## NUDT19 – Nucleoside diphosphate-linked moiety X motif 19, Oryctolagus cuniculus

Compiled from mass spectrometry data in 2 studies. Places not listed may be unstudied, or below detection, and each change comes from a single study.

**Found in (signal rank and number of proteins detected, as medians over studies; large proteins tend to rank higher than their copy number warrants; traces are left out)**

liver; rank 430 of 1100 (1 study)
liver (Oryctolagus cuniculus with Rabbit haemorrhagic disease virus); rank 460 of 1200 (1 study)
heart left ventricle; rank 2600 of 4300 (1 study)